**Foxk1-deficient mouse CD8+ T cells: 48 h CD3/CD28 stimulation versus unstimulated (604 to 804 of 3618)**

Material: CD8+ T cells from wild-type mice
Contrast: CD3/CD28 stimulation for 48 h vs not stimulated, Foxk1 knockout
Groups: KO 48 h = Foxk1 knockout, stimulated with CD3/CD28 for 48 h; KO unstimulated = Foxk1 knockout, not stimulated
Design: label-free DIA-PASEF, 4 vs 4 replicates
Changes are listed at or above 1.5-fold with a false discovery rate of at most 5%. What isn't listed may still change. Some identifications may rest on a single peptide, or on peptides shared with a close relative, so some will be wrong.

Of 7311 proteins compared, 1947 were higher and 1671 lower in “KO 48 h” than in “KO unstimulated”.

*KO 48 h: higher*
Gene	Fold change
Gfi1	4.2x
Rnf115	4.2x
Tns1	4.2x
Mcph1	4.2x
Tpst1	4.2x
Stx11	4.1x
Dhcr24	4.1x
Cdc123	4.1x
Psmg4	4.1x
Ipo5	4.1x
Fabp5	4.1x
Msmo1	4.1x
Phlpp1	4x
Rdh11	4x
Ttf2	4x
Ivns1abp	4x
Lyar	4x
Gabarapl2	4x
Slbp	4x
Itgb1	4x
Fasn	4x
Grsf1	3.9x
Pcna	3.9x
Pprc1	3.9x
Knop1	3.9x
Prmt7	3.9x
Mfsd8	3.9x
Dhfr	3.9x
Morf4l2	3.9x
Ipo11	3.9x
Zfp280b	3.9x
Cfap298	3.9x
Bcl2l1	3.9x
Faap100	3.9x
Dipk2a	3.9x
Mmgt2	3.8x
Fam117b	3.8x
Smyd2	3.8x
Slc3a2	3.8x
Acot7	3.8x
Nufip2	3.8x
Shmt1	3.8x
Chchd1	3.8x
Dhrs13	3.8x
Nsa2	3.8x
Myo19	3.8x
Ecd	3.8x
Stmn1	3.7x
Abcf2	3.7x
Gnptg	3.7x
Eif4enif1	3.7x
Fpgs	3.7x
Fam98a	3.7x
Glmn	3.7x
Irak2	3.7x
Ttc39b	3.7x
Uchl1	3.7x
Cars1	3.7x
Tnip2	3.7x
Ipo7	3.7x
Nop53	3.7x
Akirin2	3.7x
Nt5dc2	3.7x
Uxs1	3.7x
Impdh2	3.7x
Znf330	3.7x
Mkln1	3.6x

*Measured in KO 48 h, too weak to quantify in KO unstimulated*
Gene name	Replicates detected
Srebf1	4/4
Faap24	4/4
Mt1	4/4
Ptprs	4/4
Sec61a2	4/4
Sgo2a	4/4
Abi2	4/4
Pycr1	4/4
Slf1	4/4
Kif18a	4/4
Ttc7b	4/4
Gprasp3	4/4
Vav2	4/4
Amd2/Amd1	4/4
Abhd18	4/4
Rnf187	4/4
Tmem59	4/4
Rbbp8	4/4
Tnfrsf10b	4/4
Arhgap19	4/4
Fem1c	4/4
Dclk1	4/4
Tmem242	4/4
Lrig1	4/4
Dync2i2	4/4
Enkd1	4/4
H2-M5	4/4
Chka	4/4
Prodh	4/4
Usp46	4/4
Iqgap3	4/4
Ccdc14	4/4
Lrr1	4/4
Slc31a1	4/4
Tp53	4/4
Snx16	4/4
Fosl1	4/4
Zgrf1	4/4
Rnf19b	4/4
Atrn	4/4
Slco4a1	4/4
Fancl	4/4
Ncoa4	4/4
E2f8	4/4
Wee1	4/4
Ifi205a	4/4
Palb2	4/4
Nudt19	4/4
Scarb1	4/4
Slc16a6	4/4
Znf703	4/4
Stil	4/4
Znf507	4/4
Ccnd2	4/4
Mdm2	4/4
Cep72	4/4
Ulbp1	4/4
Foxm1	4/4
Parp8	4/4
Slc52a2	4/4
Furin	4/4
Litaf	4/4
Klrk1	4/4
Trim44	4/4
Rabl2	4/4
Klhl12	4/4
Sapcd2	4/4

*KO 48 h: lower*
Gene	Fold change
Cutc	3.9x
Hint2	3.9x
Sp4	3.9x
Zfp652	3.9x
Lef1	3.9x
Tle5	3.9x
Sh3bgrl3	3.9x
Nudt16	3.8x
Ccsap	3.8x
Hvcn1	3.8x
Nhej1	3.8x
Cst7	3.8x
Jakmip1	3.8x
Nipsnap2	3.8x
Cd1d1	3.8x
Cryl1	3.8x
S100a11	3.8x
Capn1	3.8x
Mdh1	3.8x
H2ac21	3.8x
Lbr	3.8x
Cd68	3.7x
Vsir	3.7x
Parp3	3.7x
Tmppe	3.7x
Cox7a2	3.7x
Cmc1	3.7x
Akap8l	3.7x
Inpp1	3.7x
Ccm2	3.7x
Tmem63a	3.7x
Kctd12	3.7x
Ndufa3	3.7x
Add3	3.7x
Rab19	3.7x
Abi3	3.7x
Cmah	3.6x
Lsm3	3.6x
Cdt1	3.6x
Bcl9l	3.6x
Bphl	3.6x
Iqgap2	3.6x
Dglucy	3.6x
Pfkfb2	3.6x
Itpr3	3.6x
Prdx5	3.6x
Fmo5	3.6x
Add1	3.6x
Sri	3.6x
Prkcq	3.6x
Lipa	3.6x
Casp6	3.6x
Coq8a	3.6x
Arl6ip5	3.6x
Gsr	3.6x
Ppm1h	3.6x
Rab4b	3.6x
Abcg3	3.6x
Tle4	3.5x
Glul	3.5x
Nkg7	3.5x
Myl9	3.5x
Cstpp1	3.5x
Lmnb2	3.5x
Pctp	3.5x
Uba7	3.5x
Cd3e	3.5x